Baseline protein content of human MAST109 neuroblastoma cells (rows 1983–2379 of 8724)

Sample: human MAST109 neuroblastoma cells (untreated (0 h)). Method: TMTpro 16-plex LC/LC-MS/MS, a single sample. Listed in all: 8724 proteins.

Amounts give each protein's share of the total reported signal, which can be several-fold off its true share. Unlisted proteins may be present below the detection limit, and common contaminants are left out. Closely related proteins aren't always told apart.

gene_name,name,amount (ppm)
UNC45A,Protein unc-45 homolog A,67
DHCR24,Delta(24)-sterol reductase,67
SEC24A,Protein transport protein Sec24A,67
PRPF31,U4/U6 small nuclear ribonucleoprotein Prp31,67
ENDOG,"Endonuclease G, mitochondrial",67
OSBPL1A,Oxysterol-binding protein-related protein 1,67
KIF15,Kinesin-like protein KIF15,67
COMMD8,COMM domain-containing protein 8,67
DNAJA1,DnaJ homolog subfamily A member 1,67
MMUT,"Methylmalonyl-CoA mutase, mitochondrial",67
PIP4K2A,Phosphatidylinositol 5-phosphate 4-kinase type-2 alpha,67
TAF10,Transcription initiation factor TFIID subunit 10,67
NOL7,U3 small nucleolar RNA-associated protein NOL7,67
AGPS,"Alkyldihydroxyacetonephosphate synthase, peroxisomal",67
HM13,Signal peptide peptidase,67
GOLIM4,Golgi integral membrane protein 4,66
EXOC6,Exocyst complex component 6,66
AHCTF1,Protein ELYS,66
AKAP1,"A-kinase anchor protein 1, mitochondrial",66
CHMP1B,Charged multivesicular body protein 1b,66
DBI,Acyl-CoA-binding protein,66
PUM1,Pumilio homolog 1,66
PYGM,"Glycogen phosphorylase, muscle form",66
DNPH1,5-hydroxymethyl-dUMP N-hydrolase,66
PYGL,"Glycogen phosphorylase, liver form",66
ERGIC3,Endoplasmic reticulum-Golgi intermediate compartment protein 3,66
REXO4,RNA exonuclease 4,66
UBE4B,Ubiquitin conjugation factor E4 B,66
B7Z6M0,Peptidylprolyl isomerase,66
SEC24C,Protein transport protein Sec24C,66
DRG1,Developmentally-regulated GTP-binding protein 1,66
RMDN1,Regulator of microtubule dynamics protein 1,66
ECHS1,"Enoyl-CoA hydratase, mitochondrial",66
ILK,Scaffold protein ILK,66
TRRAP,Transformation/transcription domain-associated protein,66
VAT1,Synaptic vesicle membrane protein VAT-1 homolog,66
USP36,Ubiquitin carboxyl-terminal hydrolase 36,66
CTPS2,CTP synthase 2,66
CAMK4,Calcium/calmodulin-dependent protein kinase type IV,66
G3BP2,Ras GTPase-activating protein-binding protein 2,66
FKBP8,Peptidyl-prolyl cis-trans isomerase FKBP8,66
PNPT1,"Polyribonucleotide nucleotidyltransferase 1, mitochondrial",65
ACOT1,Acyl-coenzyme A thioesterase 1,65
ADD1,Alpha-adducin,65
BRD4,Bromodomain-containing protein 4,65
SH3GLB1,Endophilin-B1,65
GTPBP1,GTP-binding protein 1,65
TOMM5,Mitochondrial import receptor subunit TOM5 homolog,65
PINX1,PIN2/TERF1-interacting telomerase inhibitor 1,65
PCK2,"Phosphoenolpyruvate carboxykinase [GTP], mitochondrial",65
PTPN11,Tyrosine-protein phosphatase non-receptor type 11,65
TAGLN2,Transgelin-2,65
SWAP70,Switch-associated protein 70,65
ITSN1,Intersectin-1,65
NDUFAF4,NADH dehydrogenase [ubiquinone] 1 alpha subcomplex assembly factor 4,65
CCAR1,Cell division cycle and apoptosis regulator protein 1,65
MYO5A,Unconventional myosin-Va,65
NCAPH2,Condensin-2 complex subunit H2,65
ARF4,ADP-ribosylation factor 4,65
RCN1,Reticulocalbin-1,65
TECR,Very-long-chain enoyl-CoA reductase,64
MRPS27,Small ribosomal subunit protein mS27,64
PML,Protein PML,64
MORF4L1,Mortality factor 4-like protein 1,64
ATP5MG,"ATP synthase F(0) complex subunit g, mitochondrial",64
WDR12,Ribosome biogenesis protein WDR12,64
PALM2AKAP2,PALM2-AKAP2 fusion protein,64
GOLPH3,Golgi phosphoprotein 3,64
FKBP5,Peptidyl-prolyl cis-trans isomerase FKBP5,64
GSTM2,Glutathione S-transferase Mu 2,64
CMTR1,Cap-specific mRNA (nucleoside-2'-O-)-methyltransferase 1,64
TFCP2,Alpha-globin transcription factor CP2,64
PSME4,Proteasome activator complex subunit 4,64
ARMT1,Damage-control phosphatase ARMT1,64
NOL10,Nucleolar protein 10,64
DYNLRB1,Dynein light chain roadblock-type 1,64
NAPA,Alpha-soluble NSF attachment protein,64
TP53BP1,TP53-binding protein 1,64
RBMS1,RNA binding motif single stranded interacting protein 1 isoform 2,64
TLK2,Serine/threonine-protein kinase tousled-like 2,64
SLC25A22,Mitochondrial glutamate carrier 1,64
ERGIC1,Endoplasmic reticulum-Golgi intermediate compartment protein 1,64
SELENOF,Selenoprotein F,63
BIRC6,Dual E2 ubiquitin-conjugating enzyme/E3 ubiquitin-protein ligase BIRC6,63
WDR77,Methylosome protein WDR77,63
STEEP1,STING ER exit protein,63
WNK1,Serine/threonine-protein kinase WNK1,63
TRMT61B,"tRNA (adenine(58)-N(1))-methyltransferase, mitochondrial",63
FANCD2,Fanconi anemia group D2 protein,63
EARS2,"Nondiscriminating glutamyl-tRNA synthetase EARS2, mitochondrial",63
OSBPL8,Oxysterol-binding protein-related protein 8,63
PSMD12,26S proteasome non-ATPase regulatory subunit 12,63
INTS3,Integrator complex subunit 3,63
TOGARAM1,TOG array regulator of axonemal microtubules protein 1,63
BOD1L1,Biorientation of chromosomes in cell division protein 1-like 1,63
KIF22,Kinesin-like protein KIF22,63
Q6ZSA6,RING-type E3 ubiquitin transferase,63
MYO18A,Unconventional myosin-XVIIIa,63
ZC3H14,Zinc finger CCCH domain-containing protein 14,63
PSMD4,26S proteasome non-ATPase regulatory subunit 4,63
ZMYM2,Zinc finger MYM-type protein 2,63
RPS17,Small ribosomal subunit protein eS17,63
PTK2,Focal adhesion kinase 1,63
SRM,Spermidine synthase,63
ARMC6,Armadillo repeat-containing protein 6,62
GNAQ,Guanine nucleotide-binding protein G(q) subunit alpha,62
MID1IP1,Mid1-interacting protein 1,62
ZNF318,Zinc finger protein 318,62
AKAP13,A-kinase anchor protein 13,62
UBE2T,Ubiquitin-conjugating enzyme E2 T,62
EFCAB6,EF-hand calcium-binding domain-containing protein 6,62
NACAD,NAC-alpha domain-containing protein 1,62
GNL1,Guanine nucleotide-binding protein-like 1,62
PAXX,Protein PAXX,62
ABR,Active breakpoint cluster region-related protein,62
SLC2A1,"Solute carrier family 2, facilitated glucose transporter member 1",62
SRSF11,Serine/arginine-rich splicing factor 11,62
CREBBP,CREB-binding protein,62
IFIT5,Interferon-induced protein with tetratricopeptide repeats 5,62
PPP2R1B,Serine/threonine-protein phosphatase 2A 65 kDa regulatory subunit A beta isoform,62
RIOX2,Ribosomal oxygenase 2,62
NFYC,Nuclear transcription factor Y subunit gamma,62
HMGN3,High mobility group nucleosome-binding domain-containing protein 3,62
SEC11C,Signal peptidase complex catalytic subunit SEC11C,62
AIP,AH receptor-interacting protein,62
ERP29,Endoplasmic reticulum resident protein 29,62
HSPBP1,Hsp70-binding protein 1,62
USP39,Ubiquitin carboxyl-terminal hydrolase 39,62
CLINT1,Clathrin interactor 1,62
PRORP,Mitochondrial ribonuclease P catalytic subunit,62
DHPS,Deoxyhypusine synthase,62
CAMK2G,Calcium/calmodulin-dependent protein kinase type II subunit gamma,62
CEP131,Centrosomal protein of 131 kDa,62
UBA3,NEDD8-activating enzyme E1 catalytic subunit,62
PIPSL,Putative PIP5K1A and PSMD4-like protein,61
EP300,Histone acetyltransferase p300,61
UHRF1,E3 ubiquitin-protein ligase UHRF1,61
MRPL2,Large ribosomal subunit protein uL2m,61
CDC23,Cell division cycle protein 23 homolog,61
FABP6,Gastrotropin,61
UBQLN1,Ubiquilin-1,61
CRK,Adapter molecule crk,61
ABI2,Abl interactor 2,61
EPHA8,Ephrin type-A receptor 8,61
ZNF714,Zinc finger protein 714,61
RAVER1,Ribonucleoprotein PTB-binding 1,61
SH3GLB2,Endophilin-B2,61
CHGA,Chromogranin-A,61
POLR1A,DNA-directed RNA polymerase I subunit RPA1,61
COLGALT1,Procollagen galactosyltransferase 1,61
SETD3,Actin-histidine N-methyltransferase,61
MRPS23,Small ribosomal subunit protein mS23,61
BUB1B,Mitotic checkpoint serine/threonine-protein kinase BUB1 beta,61
NT5DC2,5'-nucleotidase domain-containing protein 2,61
STAT3,Signal transducer and activator of transcription 3,61
LMF2,Lipase maturation factor 2,61
GSTM1,Glutathione S-transferase Mu 1,61
PFAS,Phosphoribosylformylglycinamidine synthase,61
DNAJB11,DnaJ homolog subfamily B member 11,61
TRMT10C,tRNA methyltransferase 10 homolog C,61
RAMAC,RNA guanine-N7 methyltransferase activating subunit,61
SH3BGRL,Adapter SH3BGRL,61
HAND2,Heart- and neural crest derivatives-expressed protein 2,61
BAG6,Large proline-rich protein BAG6,61
UAP1,UDP-N-acetylhexosamine pyrophosphorylase,61
ACBD7,Acyl-CoA-binding domain-containing protein 7,61
LARS2,"Leucine--tRNA ligase, mitochondrial",61
ARPC5L,Actin-related protein 2/3 complex subunit 5-like protein,61
MAGI1,"Membrane-associated guanylate kinase, WW and PDZ domain-containing protein 1",61
SDHAF4,"Succinate dehydrogenase assembly factor 4, mitochondrial",60
BAG5,BAG family molecular chaperone regulator 5,60
TENM4,Teneurin-4,60
TOMM40,Mitochondrial import receptor subunit TOM40 homolog,60
GNS,N-acetylglucosamine-6-sulfatase,60
OGFOD1,Prolyl 3-hydroxylase OGFOD1,60
HBS1L,HBS1-like protein,60
PAAF1,Proteasomal ATPase-associated factor 1,60
FANCI,Fanconi anemia group I protein,60
GSTM4,Glutathione S-transferase Mu 4,60
EIF2B4,Translation initiation factor eIF2B subunit delta,60
PRC1,Protein regulator of cytokinesis 1,60
RNF2,E3 ubiquitin-protein ligase RING2,60
VRK1,Serine/threonine-protein kinase VRK1,60
FNBP4,Formin-binding protein 4,60
ZW10,Centromere/kinetochore protein zw10 homolog,60
PSMD7,26S proteasome non-ATPase regulatory subunit 7,60
BCL7A,B-cell CLL/lymphoma 7 protein family member A,60
STXBP1,Syntaxin-binding protein 1,60
ME3,"NADP-dependent malic enzyme, mitochondrial",60
PSMD9,26S proteasome non-ATPase regulatory subunit 9,60
SEC23IP,SEC23-interacting protein,60
FN3K,Fructosamine-3-kinase,60
HGH1,Protein HGH1 homolog,60
DLG1,Disks large homolog 1,60
CNOT10,CCR4-NOT transcription complex subunit 10,60
ZNF532,Zinc finger protein 532,60
MCM3AP,Germinal-center associated nuclear protein,60
MGST3,"Glutathione S-transferase 3, mitochondrial",60
UBE2H,Ubiquitin-conjugating enzyme E2 H,60
LYAR,Cell growth-regulating nucleolar protein,60
NT5DC1,5'-nucleotidase domain-containing protein 1,60
ABHD12,Lysophosphatidylserine lipase ABHD12,60
KMT2A,Histone-lysine N-methyltransferase 2A,60
POLR2G,DNA-directed RNA polymerase II subunit RPB7,60
ATXN10,Ataxin-10,60
HIP1R,Huntingtin-interacting protein 1-related protein,59
CDK5RAP3,CDK5 regulatory subunit-associated protein 3,59
ARRB2,Beta-arrestin-2,59
CSTF2T,Cleavage stimulation factor subunit 2 tau variant,59
CCDC47,PAT complex subunit CCDC47,59
HSPB1,Heat shock protein beta-1,59
PRR11,Proline-rich protein 11,59
SFT2D2,Vesicle transport protein SFT2B,59
TJP1,Tight junction protein 1,59
DHX8,ATP-dependent RNA helicase DHX8,59
FAM136A,Protein FAM136A,59
DPF2,Zinc finger protein ubi-d4,59
PACS1,Phosphofurin acidic cluster sorting protein 1,59
PTPN23,Tyrosine-protein phosphatase non-receptor type 23,59
TNRC6A,Trinucleotide repeat-containing gene 6A protein,59
CD47,Leukocyte surface antigen CD47,59
PTPN1,Tyrosine-protein phosphatase non-receptor type 1,59
PPP4R3A,Serine/threonine-protein phosphatase 4 regulatory subunit 3A,59
STAT5B,Signal transducer and activator of transcription 5B,59
SKIC8,Superkiller complex protein 8,59
LSM4,U6 snRNA-associated Sm-like protein LSm4,59
ECPAS,Proteasome adapter and scaffold protein ECM29,59
SCP2,Sterol carrier protein 2,59
CCDC91,Coiled-coil domain-containing protein 91,59
RCC1,Regulator of chromosome condensation,59
WTAP,Pre-mRNA-splicing regulator WTAP,59
MRPL12,Large ribosomal subunit protein bL12m,59
CSTF1,Cleavage stimulation factor subunit 1,59
PSMB4,Proteasome subunit beta type-4,58
ANXA7,Annexin A7,58
CBX1,Chromobox protein homolog 1,58
CD2BP2,CD2 antigen cytoplasmic tail-binding protein 2,58
WDR70,WD repeat-containing protein 70,58
LAMTOR3,Ragulator complex protein LAMTOR3,58
PPIP5K2,Inositol hexakisphosphate and diphosphoinositol-pentakisphosphate kinase 2,58
MED1,Mediator of RNA polymerase II transcription subunit 1,58
AKT1,RAC-alpha serine/threonine-protein kinase,58
TRUB1,Pseudouridylate synthase TRUB1,58
CLPP,"ATP-dependent Clp protease proteolytic subunit, mitochondrial",58
WBP11,WW domain-binding protein 11,58
DDX56,Probable ATP-dependent RNA helicase DDX56,58
RBM8A,RNA-binding protein 8A,58
MRPL49,Large ribosomal subunit protein mL49,58
IRF2BPL,Probable E3 ubiquitin-protein ligase IRF2BPL,58
GNL2,Nucleolar GTP-binding protein 2,58
GTF2F2,General transcription factor IIF subunit 2,58
MRPS18A,Large ribosomal subunit protein mL66,58
RAP1A,Ras-related protein Rap-1A,58
MPST,3-mercaptopyruvate sulfurtransferase,58
RIDA,2-iminobutanoate/2-iminopropanoate deaminase,58
NOC3L,Nucleolar complex protein 3 homolog,58
ZC2HC1A,Zinc finger C2HC domain-containing protein 1A,58
DHX29,ATP-dependent RNA helicase DHX29,58
CCNL1,Cyclin-L1,58
TRIM16,Tripartite motif-containing protein 16,58
SPTBN4,"Spectrin beta chain, non-erythrocytic 4",58
SYP,Synaptophysin,58
LEO1,RNA polymerase-associated protein LEO1,58
GSR,"Glutathione reductase, mitochondrial",58
SFXN3,Sideroflexin-3,57
ABHD16A,Phosphatidylserine lipase ABHD16A,57
PM20D2,Xaa-Arg dipeptidase,57
MCM8,DNA helicase MCM8,57
HSD17B7,3-keto-steroid reductase/17-beta-hydroxysteroid dehydrogenase 7,57
MTPN,Myotrophin,57
RELA,Transcription factor p65,57
Q59EF6,Calcium-activated neutral proteinase 2,57
KNTC1,Kinetochore-associated protein 1,57
RABL3,Rab-like protein 3,57
SH3PXD2B,SH3 and PX domain-containing protein 2B,57
PRR14,Proline-rich protein 14,57
EIF1AY,"Eukaryotic translation initiation factor 1A, Y-chromosomal",57
EIF2B1,Translation initiation factor eIF2B subunit alpha,57
ARFGEF1,Brefeldin A-inhibited guanine nucleotide-exchange protein 1,57
PDK3,"[Pyruvate dehydrogenase (acetyl-transferring)] kinase isozyme 3, mitochondrial",57
APRT,Adenine phosphoribosyltransferase,57
TOLLIP,Toll-interacting protein,57
POGZ,Pogo transposable element with ZNF domain,57
TMEM33,Transmembrane protein 33,57
SPEN,Msx2-interacting protein,57
SLC39A6,Zinc transporter ZIP6,57
PTRHD1,Putative peptidyl-tRNA hydrolase PTRHD1,57
ESS2,Splicing factor ESS-2 homolog,57
PPM1B,Protein phosphatase 1B,57
CRTAP,Cartilage-associated protein,57
GK,Glycerol kinase,57
CMAS,N-acylneuraminate cytidylyltransferase,57
RNPS1,RNA-binding protein with serine-rich domain 1,56
FKSG42,Rac GTPase-activating protein 1,56
RTF1,RNA polymerase-associated protein RTF1 homolog,56
SAMD1,Sterile alpha motif domain-containing protein 1,56
GPHN,Gephyrin,56
KRR1,KRR1 small subunit processome component homolog,56
DCTN5,Dynactin subunit 5,56
B4E1R7,Calcium-activated neutral proteinase 2,56
ERH,Enhancer of rudimentary homolog,56
NSD2,Histone-lysine N-methyltransferase NSD2,56
TWF1,Twinfilin-1,56
GATB,"Glutamyl-tRNA(Gln) amidotransferase subunit B, mitochondrial",56
ESF1,ESF1 homolog,56
A0A494C100,DNA helicase,56
TAOK1,Serine/threonine-protein kinase TAO1,56
HAUS2,HAUS augmin-like complex subunit 2,56
FKBP10,Peptidyl-prolyl cis-trans isomerase FKBP10,56
BAX,Apoptosis regulator BAX,56
LMAN2,Vesicular integral-membrane protein VIP36,56
RHEB,GTP-binding protein Rheb,56
RAB2A,Ras-related protein Rab-2A,56
AASDHPPT,L-aminoadipate-semialdehyde dehydrogenase-phosphopantetheinyl transferase,56
GTF2F1,General transcription factor IIF subunit 1,56
MLH1,DNA mismatch repair protein Mlh1,56
POLR2E,"DNA-directed RNA polymerases I, II, and III subunit RPABC1",56
GRK2,Beta-adrenergic receptor kinase 1,56
HTT,Huntingtin,56
GLCCI1,Glucocorticoid-induced transcript 1 protein,56
CCDC18,Coiled-coil domain-containing protein 18,56
ZNF326,DBIRD complex subunit ZNF326,56
ABI1_27149782_472aa,,56
RAB2B,Ras-related protein Rab-2B,56
ABI1,Abl interactor 1,55
SBNO1,Protein strawberry notch homolog 1,55
DDAH1,"N(G),N(G)-dimethylarginine dimethylaminohydrolase 1",55
CPSF2,Cleavage and polyadenylation specificity factor subunit 2,55
NXF1,Nuclear RNA export factor 1,55
CDK13,Cyclin-dependent kinase 13,55
IGF2R,Cation-independent mannose-6-phosphate receptor,55
Q96K32,"cDNA FLJ14824 fis, clone OVARC1000771, moderately similar to RAS-RELATED PROTEIN RAB-2",55
CMSS1,Protein CMSS1,55
ELOA,Elongin-A,55
DCAF13,DDB1- and CUL4-associated factor 13,55
HYPK,Huntingtin-interacting protein K,55
TACO1,Translational activator of cytochrome c oxidase 1,55
TACC3,Transforming acidic coiled-coil-containing protein 3,55
BLMH,Bleomycin hydrolase,55
FKBP7,Peptidyl-prolyl cis-trans isomerase FKBP7,55
SEC23A,Protein transport protein Sec23A,55
E9PCH4,Rap guanine nucleotide exchange factor 6,55
NOL6,Nucleolar protein 6,55
RUFY2,RUN and FYVE domain-containing protein 2,55
PHRF1,PHD and RING finger domain-containing protein 1,55
FNBP1,Formin-binding protein 1,55
BPTF,Nucleosome-remodeling factor subunit BPTF,55
SMS,Spermine synthase,55
SPAG7,Sperm-associated antigen 7,55
PSPH,Phosphoserine phosphatase,55
GOLGA2,Golgin subfamily A member 2,55
ARB2A,Cotranscriptional regulator ARB2A,55
MRI1,Methylthioribose-1-phosphate isomerase,55
CASK,Peripheral plasma membrane protein CASK,55
NDUFC2,NADH dehydrogenase [ubiquinone] 1 subunit C2,55
LTV1,Protein LTV1 homolog,55
NDC1,Nucleoporin NDC1,55
CRACD,Capping protein-inhibiting regulator of actin dynamics,55
RBMX2,"RNA-binding motif protein, X-linked 2",55
NES,Nestin,54
NUP155,Nuclear pore complex protein Nup155,54
YY1,Transcriptional repressor protein YY1,54
ACSS2,"Acetyl-coenzyme A synthetase, cytoplasmic",54
CRABP1,Cellular retinoic acid-binding protein 1,54
B4DDB5,Transcription initiation factor IIF subunit alpha,54
PNPO,Pyridoxine-5'-phosphate oxidase,54
COL22A1,Collagen alpha-1(XXII) chain,54
PTPN12,Tyrosine-protein phosphatase non-receptor type 12,54
CDK12,Cyclin-dependent kinase 12,54
NUP88,Nuclear pore complex protein Nup88,54
HMG20A,High mobility group protein 20A,54
ALCAM,CD166 antigen,54
PDAP1,28 kDa heat- and acid-stable phosphoprotein,54
NCAPG,Condensin complex subunit 3,54
WDR26,WD repeat-containing protein 26,54
SEPTIN3,Neuronal-specific septin-3,54
PGAM4,Probable phosphoglycerate mutase 4,54
CBX8,Chromobox protein homolog 8,54
MANF,Mesencephalic astrocyte-derived neurotrophic factor,54
PDLIM3,PDZ and LIM domain protein 3,54
MRPL45,Large ribosomal subunit protein mL45,54
GNA13,Guanine nucleotide-binding protein subunit alpha-13,54
MCCC2,"Methylcrotonoyl-CoA carboxylase beta chain, mitochondrial",54
CHLSN,Protein cholesin,54
YKT6,Synaptobrevin homolog YKT6,54
ABRAXAS2,BRISC complex subunit Abraxas 2,54
LYPLAL1,Lysophospholipase-like protein 1,54
NCAPG2,Condensin-2 complex subunit G2,54
GNE,Bifunctional UDP-N-acetylglucosamine 2-epimerase/N-acetylmannosamine kinase,54
IWS1,Protein IWS1 homolog,54
SPECC1L,Cytospin-A,54
CDK2,Cyclin-dependent kinase 2,54
MLLT11,Protein AF1q,54
MRPL16,Large ribosomal subunit protein uL16m,54
NELFE,Negative elongation factor E,54
HSPA14,Heat shock 70 kDa protein 14,54
VPS26A,Vacuolar protein sorting-associated protein 26A,54